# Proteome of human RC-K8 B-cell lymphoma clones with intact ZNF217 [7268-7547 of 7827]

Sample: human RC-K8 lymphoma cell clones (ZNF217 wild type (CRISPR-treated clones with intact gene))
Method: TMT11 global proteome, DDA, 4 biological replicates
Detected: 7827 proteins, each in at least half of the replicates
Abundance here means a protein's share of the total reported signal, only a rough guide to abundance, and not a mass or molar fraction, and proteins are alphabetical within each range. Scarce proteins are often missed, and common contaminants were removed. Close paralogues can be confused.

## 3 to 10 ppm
ACY3 – N-acyl-aromatic-L-amino acid amidohydrolase (carboxylate-forming) [Q96HD9]
ADA – Adenosine deaminase [P00813]
AEBP2 – Zinc finger protein AEBP2 [Q6ZN18]
AIM2 – Interferon-inducible protein AIM2 [O14862]
ALG14 – UDP-N-acetylglucosamine transferase subunit ALG14 [Q96F25]
ALKBH2 – DNA oxidative demethylase ALKBH2 [Q6NS38]
AMER1 – APC membrane recruitment protein 1 [Q5JTC6]
AMPD3 – AMP deaminase 3 [Q01432]
AP5M1 – AP-5 complex subunit mu-1 [Q9H0R1]
APOL2 – Apolipoprotein L2 [Q9BQE5]
ARHGAP18 – Rho GTPase-activating protein 18 [Q8N392]
ARHGEF4 – Rho guanine nucleotide exchange factor 4 [E7EV07]
ARSB – Arylsulfatase B [P15848]
ARV1 – Protein ARV1 [Q9H2C2]
ASTE1 – Single-strand DNA endonuclease ASTE1 [Q2TB18]
ASXL3 – Putative Polycomb group protein ASXL3 [Q9C0F0]
ATG12 – Ubiquitin-like protein ATG12 [O94817]
ATP13A2 – Polyamine-transporting ATPase 13A2 [Q9NQ11]
AXIN1 – Axin-1 [O15169]
BBLN – Bublin coiled-coil protein [Q9BUW7]
BCL2 – Apoptosis regulator Bcl-2 [P10415]
BIK – Bcl-2-interacting killer [Q13323]
BIRC3 – Baculoviral IAP repeat-containing protein 3 [Q13489]
BRSK1 – Serine/threonine-protein kinase BRSK1 [Q8TDC3]
BTRC – F-box/WD repeat-containing protein 1A [Q9Y297]
CACFD1 – Calcium channel flower homolog [Q9UGQ2]
CAMKMT – Calmodulin-lysine N-methyltransferase [Q7Z624]
CCND3 – G1/S-specific cyclin-D3 [P30281]
CCNL1 – Cyclin-L1 [Q9UK58]
CD99 – CD99 antigen [P14209]
CDC42BPG – Serine/threonine-protein kinase MRCK gamma [Q6DT37]
CDIPT – CDP-diacylglycerol--inositol 3-phosphatidyltransferase [O14735]
CDK14 – Cyclin-dependent kinase 14 [O94921]
CDR2 – Cerebellar degeneration-related protein 2 [Q01850]
CEFIP – Cardiac-enriched FHL2-interacting protein [Q711Q0]
CEMIP2 – Cell surface hyaluronidase CEMIP2 [Q9UHN6]
CENPO – Centromere protein O [Q9BU64]
CFP – Properdin [P27918]
CHPF – Chondroitin sulfate synthase 2 [Q8IZ52]
CHST7 – Carbohydrate sulfotransferase 7 [Q9NS84]
CKAP4 – Cytoskeleton-associated protein 4 [Q07065]
CKS2 – Cyclin-dependent kinases regulatory subunit 2 [P33552]
CLCN6 – H(+)/Cl(-) exchange transporter 6 [P51797]
CNGA3 – Cyclic nucleotide-gated channel alpha-3 [Q16281]
COQ10B – Coenzyme Q-binding protein COQ10 homolog B, mitochondrial [Q9H8M1]
CPS1 – Carbamoyl-phosphate synthase [ammonia], mitochondrial [P31327]
CROCC – Rootletin [Q5TZA2]
CSNK1G3/CSNK1G2 – Casein kinase I isoform gamma-3 [Q9Y6M4]
CTAG2 – Cancer/testis antigen 2 [O75638]
CYBA – Cytochrome b-245 light chain [P13498]
DCTD – Deoxycytidylate deaminase [P32321]
DGKG – Diacylglycerol kinase gamma [P49619]
DHRS2 – Dehydrogenase/reductase SDR family member 2, mitochondrial [Q13268]
DPCD – Protein DPCD [Q9BVM2]
DTX2 – Probable E3 ubiquitin-protein ligase DTX2 [Q86UW9]
DTX3L – E3 ubiquitin-protein ligase DTX3L [Q8TDB6]
EBI3 – Interleukin-27 subunit beta [Q14213]
EEIG2 – EEIG family member 2 [Q5T8I3]
ELAC1 – Zinc phosphodiesterase ELAC protein 1 [Q9H777]
ELF4 – ETS-related transcription factor Elf-4 [Q99607]
EMC6 – ER membrane protein complex subunit 6 [Q9BV81]
EMC9 – ER membrane protein complex subunit 9 [Q9Y3B6]
ENTPD4 – Ectonucleoside triphosphate diphosphohydrolase 4 [Q9Y227]
EP300 – Histone acetyltransferase p300 [Q09472]
EPB41L4A – Band 4.1-like protein 4A [Q9HCS5]
EPHX1 – Epoxide hydrolase 1 [P07099]
ERCC6L2 – DNA excision repair protein ERCC-6-like 2 [Q5T890]
EVPL – Envoplakin [Q92817]
FAAP100 – Fanconi anemia core complex-associated protein 100 [Q0VG06]
FAM193B – Protein FAM193B [Q96PV7]
FANCM – Fanconi anemia group M protein [Q8IYD8]
FBRSL1 – Fibrosin-1-like protein [Q9HCM7]
FBXO44 – F-box only protein 44 [Q9H4M3]
FBXW8 – F-box/WD repeat-containing protein 8 [Q8N3Y1]
FCRL3 – Fc receptor-like protein 3 [Q96P31]
FGGY – FGGY carbohydrate kinase domain-containing protein [Q96C11]
FKRP – Ribitol 5-phosphate transferase FKRP [Q9H9S5]
FOXM1 – Forkhead box protein M1 [Q08050]
FRK – Tyrosine-protein kinase FRK [P42685]
FRY – Protein furry homolog [Q5TBA9]
GCSAM – Germinal center-associated signaling and motility protein [Q8N6F7]
GET1 – Guided entry of tail-anchored proteins factor 1 [O00258]
GPCPD1 – Glycerophosphocholine phosphodiesterase GPCPD1 [Q9NPB8]
hCG_2039718 – HCG2039718, isoform CRA_g [K7EN88]
HHEX – Hematopoietically-expressed homeobox protein HHEX [Q03014]
HIDE1 – Protein HIDE1 [A8MVS5]
HMGN3 – High mobility group nucleosome-binding domain-containing protein 3 [Q15651]
HOMEZ – Homeobox and leucine zipper protein Homez [Q8IX15]
HOXB4 – Homeobox protein Hox-B4 [P17483]
HSP90AA4P – Putative heat shock protein HSP 90-alpha A4 [Q58FG1]
HSP90AB4P – Putative heat shock protein HSP 90-beta 4 [Q58FF6]
HSPA1A/HSPA1B – Heat shock 70 kDa protein 1A [P0DMV8]
IRF7 – Interferon regulatory factor 7 [Q92985]
IRS1 – Insulin receptor substrate 1 [P35568]
KBTBD6 – Kelch repeat and BTB domain-containing protein 6 [Q86V97]
KCTD1 – Potassium channel tetramerization domain containing 1 [A0A2U3U043]
KICS2 – KICSTOR subunit 2 [Q96MD2]
KIF27 – Kinesin-like protein KIF27 [Q86VH2]
KLHL26 – Kelch-like protein 26 [Q53HC5]
LHX3 – LIM/homeobox protein Lhx3 [Q9UBR4]
LTA – Lymphotoxin-alpha [P01374]
MAN2B2 – Epididymis-specific alpha-mannosidase [Q9Y2E5]
MANBAL – Protein MANBAL [Q9NQG1]
MAP7D2 – MAP7 domain-containing protein 2 [Q96T17]
MARCKSL1 – MARCKS-related protein [P49006]
MAST1 – Microtubule-associated serine/threonine-protein kinase 1 [Q9Y2H9]
MBNL3 – Muscleblind-like protein 3 [Q9NUK0]
MBOAT1 – Membrane-bound glycerophospholipid O-acyltransferase 1 [Q6ZNC8]
MBTPS2 – Membrane-bound transcription factor site-2 protease [O43462]
MCRIP2 – MAPK regulated corepressor interacting protein 2 [Q9BUT9]
METTL25B – Methyltransferase-like protein 25B [Q96FB5]
MFSD2A – Sodium-dependent lysophosphatidylcholine symporter 1 [Q8NA29]
MINDY2 – Ubiquitin carboxyl-terminal hydrolase MINDY-2 [Q8NBR6]
MMGT1 – ER membrane protein complex subunit 5 [Q8N4V1]
MRFAP1L2 – MORF4 family associated protein 1 like 2 [B2RBV5]
MSANTD7 – Myb/SANT-like DNA-binding domain-containing protein 7 [A0A1W2PQ72]
MT-CO1 – Cytochrome c oxidase subunit 1 [P00395]
MTF1 – Metal regulatory transcription factor 1 [Q14872]
MYO3B – Myosin-IIIb [Q8WXR4]
NEK8 – Serine/threonine-protein kinase Nek8 [Q86SG6]
NIPAL3 – NIPA-like protein 3 [Q6P499]
NMRK1 – Nicotinamide riboside kinase 1 [Q9NWW6]
NOXA1 – NADPH oxidase activator 1 [Q86UR1]
OGFOD3 – 2-oxoglutarate and iron-dependent oxygenase domain-containing protein 3 [Q6PK18]
ORAI1 – Calcium release-activated calcium channel protein 1 [Q96D31]
ORMDL1/ORMDL2/ORMDL3 – ORM1-like protein 1 [Q9P0S3]
OXNAD1 – Oxidoreductase NAD-binding domain-containing protein 1 [Q96HP4]
P2RY8 – S-geranylgeranyl-glutathione receptor P2RY8 [Q86VZ1]
PACRGL – PACRG-like protein [Q8N7B6]
PER2 – Period circadian protein homolog 2 [O15055]
PEX26 – Peroxisome assembly protein 26 [Q7Z412]
PHF20 – PHD finger protein 20 [Q9BVI0]
PHLDB3 – Pleckstrin homology-like domain family B member 3 [Q6NSJ2]
PLEKHB1 – Pleckstrin homology domain-containing family B member 1 [Q9UF11]
PMAIP1 – Phorbol-12-myristate-13-acetate-induced protein 1 [Q13794]
POC1A – POC1 centriolar protein homolog A [Q8NBT0]
POC5 – Centrosomal protein POC5 [Q8NA72]
POLE4 – DNA polymerase epsilon subunit 4 [Q9NR33]
POP5 – Ribonuclease P/MRP protein subunit POP5 [Q969H6]
PPFIBP1 – Liprin-beta-1 [Q86W92]
PPP1R16A – Protein phosphatase 1 regulatory subunit 16A [Q96I34]
PPRC1 – Peroxisome proliferator-activated receptor gamma coactivator-related protein 1 [Q5VV67]
PTCD2 – Pentatricopeptide repeat-containing protein 2, mitochondrial [Q8WV60]
PTPN18 – Tyrosine-protein phosphatase non-receptor type 18 [Q99952]
PTPRE – Receptor-type tyrosine-protein phosphatase epsilon [P23469]
PXMP2 – Peroxisomal membrane protein 2 [Q9NR77]
PYGO2 – Pygopus homolog 2 [Q9BRQ0]
RASSF1 – Ras association domain-containing protein 1 [Q9NS23]
RASSF8 – Ras association domain-containing protein 8 [Q8NHQ8]
RBMXL1 – RNA binding motif protein, X-linked-like-1 [Q96E39]
REM2 – GTP-binding protein REM 2 [Q8IYK8]
RGS16 – Regulator of G-protein signaling 16 [O15492]
RITA1 – RBPJ-interacting and tubulin-associated protein 1 [Q96K30]
RNF10 – E3 ubiquitin-protein ligase RNF10 [Q8N5U6]
RNF166 – E3 ubiquitin-protein ligase RNF166 [Q96A37]
RNF4 – E3 ubiquitin-protein ligase RNF4 [P78317]
RRAD – GTP-binding protein RAD [P55042]
RUBCNL – Protein associated with UVRAG as autophagy enhancer [Q9H714]
SAT2 – Thialysine N-epsilon-acetyltransferase [Q96F10]
SEC14L2 – SEC14-like protein 2 [O76054]
SEL1L3 – Protein sel-1 homolog 3 [Q68CR1]
SELENOK – Selenoprotein K [Q9Y6D0]
SERPINB10 – Serpin B10 [P48595]
SESN1 – Sestrin-1 [Q9Y6P5]
SFXN4 – Sideroflexin-4 [Q6P4A7]
SH3BP5L – SH3 domain-binding protein 5-like [Q7L8J4]
SIAH2 – E3 ubiquitin-protein ligase SIAH2 [O43255]
SIX4 – Homeobox protein SIX4 [Q9UIU6]
SKIL – Ski-like protein [P12757]
SLAMF6 – SLAM family member 6 [Q96DU3]
SLC22A5 – Organic cation/carnitine transporter 2 [O76082]
SLC27A1 – Long-chain fatty acid transport protein 1 [Q6PCB7]
SLC37A1 – Glucose-6-phosphate exchanger SLC37A1 [P57057]
SLC45A4 – Solute carrier family 45 member 4 [Q5BKX6]
SMUG1 – Single-strand selective monofunctional uracil DNA glycosylase [Q53HV7]
SNX16 – Sorting nexin-16 [P57768]
SORBS1 – Sorbin and SH3 domain-containing protein 1 [Q9BX66]
SOWAHD – Ankyrin repeat domain-containing protein SOWAHD [A6NJG2]
SPRTN – DNA-dependent metalloprotease SPRTN [Q9H040]
SRCIN1 – SRC kinase signaling inhibitor 1 [Q9C0H9]
SRD5A3 – Polyprenal reductase [Q9H8P0]
SRSF8 – Serine/arginine-rich splicing factor 8 [Q9BRL6]
SS18L2 – SS18-like protein 2 [Q9UHA2]
STMN3 – Stathmin-3 [Q9NZ72]
STRIP2 – Striatin-interacting protein 2 [Q9ULQ0]
STXBP6 – Syntaxin-binding protein 6 [Q8NFX7]
SYK – Tyrosine-protein kinase SYK [P43405]
SYNGR3 – Synaptogyrin-3 [O43761]
TAF11 – Transcription initiation factor TFIID subunit 11 [Q15544]
TAF12 – Transcription initiation factor TFIID subunit 12 [Q16514]
TAF13 – Transcription initiation factor TFIID subunit 13 [Q15543]
TAF1D – TATA box-binding protein-associated factor RNA polymerase I subunit D [Q9H5J8]
TBKBP1 – TANK-binding kinase 1-binding protein 1 [A7MCY6]
TMEM106C – Transmembrane protein 106C [Q9BVX2]
TMEM128 – Transmembrane protein 128 [Q5BJH2]
TMEM160 – Transmembrane protein 160 [Q9NX00]
TMEM243 – Transmembrane protein 243 [Q9BU79]
TMEM248 – Transmembrane protein 248 [Q9NWD8]
TMEM9 – Proton-transporting V-type ATPase complex assembly regulator TMEM9 [Q9P0T7]
TMEM97 – Sigma intracellular receptor 2 [Q5BJF2]
TMX4 – Thioredoxin-related transmembrane protein 4 [Q9H1E5]
TNFRSF13B – Tumor necrosis factor receptor superfamily member 13B [O14836]
TNFSF4 – Tumor necrosis factor ligand superfamily member 4 [P23510]
TRAM1 – Translocating chain-associated membrane protein 1 [Q15629]
TRANK1 – TPR and ankyrin repeat-containing protein 1 [O15050]
TRIM36 – E3 ubiquitin-protein ligase TRIM36 [Q9NQ86]
TRMT44 – Probable tRNA (uracil-O(2)-)-methyltransferase [Q8IYL2]
TSPAN13 – Tetraspanin-13 [O95857]
TXNDC11 – Thioredoxin domain-containing protein 11 [Q6PKC3]
UBXN2B – UBX domain-containing protein 2B [Q14CS0]
UEVLD – Ubiquitin-conjugating enzyme E2 variant 3 [Q8IX04]
ULBP3 – UL16-binding protein 3 [Q9BZM4]
USB1 – U6 snRNA phosphodiesterase 1 [Q9BQ65]
USPL1 – SUMO-specific isopeptidase USPL1 [Q5W0Q7]
UVSSA – UV-stimulated scaffold protein A [Q2YD98]
VIM – Vimentin [P08670]
WEE1 – Wee1-like protein kinase [P30291]
XRCC2 – DNA repair protein XRCC2 [O43543]
ZBTB25 – Zinc finger and BTB domain-containing protein 25 [P24278]
ZDHHC2 – Palmitoyltransferase ZDHHC2 [Q9UIJ5]
ZDHHC21 – Palmitoyltransferase ZDHHC21 [Q8IVQ6]
ZFP36 – mRNA decay activator protein ZFP36 [P26651]
ZKSCAN3 – Zinc finger protein with KRAB and SCAN domains 3 [Q9BRR0]
ZKSCAN4 – Zinc finger protein with KRAB and SCAN domains 4 [Q969J2]
ZNF195 – Zinc finger protein 195 [O14628]
ZNF213 – Zinc finger protein 213 [O14771]
ZNF33A/ZNF33B – Zinc finger protein 33A [Q06730]
ZNF394 – Zinc finger protein 394 [Q53GI3]
ZNF410 – Zinc finger protein 410 [Q86VK4]
ZNF445 – Zinc finger protein 445 [P59923]
ZNF513 – Zinc finger protein 513 [Q8N8E2]
ZNF614 – Zinc finger protein 614 [Q8N883]
ZNF692 – Zinc finger protein 692 [Q9BU19]
ZNF707 – Zinc finger protein 707 [Q96C28]
ZNF84 – Zinc finger protein 84 [P51523]

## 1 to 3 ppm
ALG3 – Dol-P-Man:Man(5)GlcNAc(2)-PP-Dol alpha-1,3-mannosyltransferase [Q92685]
AMOT – Angiomotin [Q4VCS5]
ARHGAP21 – Rho GTPase-activating protein 21 [Q5T5U3]
ARVCF – Splicing regulator ARVCF [O00192]
BCORL1 – BCL-6 corepressor-like protein 1 [Q5H9F3]
BRD10 – Uncharacterized bromodomain-containing protein 10 [Q5HYC2]
BTBD2 – BTB/POZ domain-containing protein 2 [Q9BX70]
CACNB1 – Voltage-dependent L-type calcium channel subunit beta-1 [Q02641]
CCDC136 – Coiled-coil domain-containing protein 136 [Q96JN2]
CHSY1 – Chondroitin sulfate synthase 1 [Q86X52]
DEDD – Death effector domain-containing protein [O75618]
DESI2 – Deubiquitinase DESI2 [Q9BSY9]
H1-6 – Histone H1t [P22492]
HAAO – 3-hydroxyanthranilate 3,4-dioxygenase [P46952]
HERPUD2 – Homocysteine-responsive endoplasmic reticulum-resident ubiquitin-like domain member 2 protein [Q9BSE4]
IL17RA – Interleukin-17 receptor A [Q96F46]
KDM6B – Lysine-specific demethylase 6B [O15054]
LYRM9 – LYR motif-containing protein 9 [A8MSI8]
MAPKAP1 – Target of rapamycin complex 2 subunit MAPKAP1 [Q9BPZ7]
MBLAC1 – Metallo-beta-lactamase domain-containing protein 1 [A4D2B0]
MDM4 – Protein Mdm4 [O15151]
MMP24OS – Protein MMP24OS [A0A0U1RRL7]
NEXMIF – Neurite extension and migration factor [Q5QGS0]
PCNX3 – Pecanex-like protein 3 [Q9H6A9]
PFKFB2 – 6-phosphofructo-2-kinase/fructose-2,6-bisphosphatase 2 [O60825]
PIF1 – ATP-dependent DNA helicase PIF1 [Q9H611]
RASAL2 – Ras GTPase-activating protein nGAP [Q9UJF2]
RPP14 – Ribonuclease P protein subunit p14 [O95059]
SFMBT1 – Scm-like with four MBT domains protein 1 [Q9UHJ3]
SPNS1 – Protein spinster homolog 1 [Q9H2V7]
SPOP – Speckle-type POZ protein [O43791]
SSBP3 – Single-stranded DNA-binding protein 3 [Q9BWW4]
TAF4B – Transcription initiation factor TFIID subunit 4B [Q92750]
TENM2 – Teneurin-2 [Q9NT68]
TNFSF9 – Tumor necrosis factor ligand superfamily member 9 [P41273]
TROAP – Tastin [Q12815]
UCK1 – Uridine-cytidine kinase 1 [Q9HA47]
USP53 – Ubiquitin carboxyl-terminal hydrolase 53 [Q70EK8]
USP54 – Ubiquitin carboxyl-terminal hydrolase 54 [Q70EL1]
ZCCHC2 – Zinc finger CCHC domain-containing protein 2 [Q9C0B9]
ZFP36L1 – mRNA decay activator protein ZFP36L1 [Q07352]
ZNF322 – Zinc finger protein 322 [Q6U7Q0]
ZNF398 – Zinc finger protein 398 [Q8TD17]
ZNF773/ZNF419 – Zinc finger protein 773 [Q6PK81]
ZSCAN9 – Zinc finger and SCAN domain-containing protein 9 [O15535]